Title: Carnitine/choline acetyltransferase, putative (Tc00.1047053509999.90) in Trypanosoma cruzi [Q4DKK5]

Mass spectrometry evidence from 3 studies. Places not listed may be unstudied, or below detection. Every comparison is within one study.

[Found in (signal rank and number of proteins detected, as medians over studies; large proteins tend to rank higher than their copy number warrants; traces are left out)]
• epimastigotes; rank 260 of 7500 (1 study)
• amastigotes; rank 300 of 4700 (1 study)
• trypomastigotes; rank 350 of 3400 (1 study)
• cultured cells; rank 780 of 2600 (2 studies, 570 to 980)
• cultured cells; rank 710 of 1900 (1 study)
• cultured cells (Trypanosoma cruzi with Rattus norvegicus); rank 950 of 3100 (1 study)

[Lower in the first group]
• cell-derived trypomastigotes vs epimastigotes, in Trypanosoma cruzi Sylvio X10 cell culture-derived trypomastigotes from infected H9-C2 cardiomyocyte cultures vs Trypanosoma cruzi Sylvio X10 epimastigotes from axenic culture: 1.5-fold (n=4)